Urinary metabolites two weeks before death versus more than three months before death in people with lung cancer (reversed-phase LC-MS, positive mode)

Spot urine samples were collected from adults with incurable lung cancer receiving hospital or hospice care. Each sample was later assigned a time before death, and only each patient's sample closest to death was analysed. Urine collected about two weeks before death is compared with urine from patients who lived for more than twelve further weeks.

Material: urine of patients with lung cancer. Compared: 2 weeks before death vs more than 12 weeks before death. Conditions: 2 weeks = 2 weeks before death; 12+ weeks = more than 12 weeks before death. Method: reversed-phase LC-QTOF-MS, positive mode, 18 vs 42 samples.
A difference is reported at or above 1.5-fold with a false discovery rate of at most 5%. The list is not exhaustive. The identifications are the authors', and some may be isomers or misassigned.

Of 229 compounds compared, 7 were higher and none lower in “2 weeks” than in “12+ weeks”.

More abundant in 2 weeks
- Creatine [4.1x, 14/18 agree]
- Dihydrouracil [3.7x, 13/18 agree]
- Carnitine [3.5x, 18/18 agree]
- Sucrose [2.3x, 15/18 agree]
- Catechol [2x, 14/16 agree]
- 3-Methylglutaric acid [2x, 15/18 agree]
- Adipic acid [1.8x, 16/18 agree]

Creatine and carnitine, both tied to muscle energy metabolism, are among the strongest increases, consistent with muscle wasting near the end of life. The disaccharide signal reported as sucrose cannot be assigned to one isomer by mass alone. The groups are different patients, and reduced eating and drinking, catheter collection and end-of-life medication may all contribute.